## Pseudomonas aeruginosa DUF3313 domain-containing protein (PA14_20600) [A0A0H2ZE34]

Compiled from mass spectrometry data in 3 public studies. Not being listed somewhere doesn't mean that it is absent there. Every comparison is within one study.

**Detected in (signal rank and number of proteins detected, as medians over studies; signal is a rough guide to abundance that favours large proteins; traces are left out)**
cultured cells [#2500 of 4400 (1 study)]

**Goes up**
10 µM calprotectin vs untreated — Pseudomonas aeruginosa PA14 cells grown in metal-replete chemically defined medium — 1.8x (n=5)
nutrient-replete growth vs 48 h nitrogen starvation — Pseudomonas aeruginosa UCBPP-PA14 cells in MOPS minimal medium — 2x (n=4)
6 h vs 1 h of growth — Pseudomonas aeruginosa PA14 liquid cultures — 1.7x (n=4)
10 h vs 1 h of growth — Pseudomonas aeruginosa PA14 liquid cultures — 1.6x (n=4)

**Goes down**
24 h carbon starvation (after nitrogen starvation) vs 48 h nitrogen starvation — Pseudomonas aeruginosa UCBPP-PA14 cells in MOPS minimal medium — 2.1x (n=4)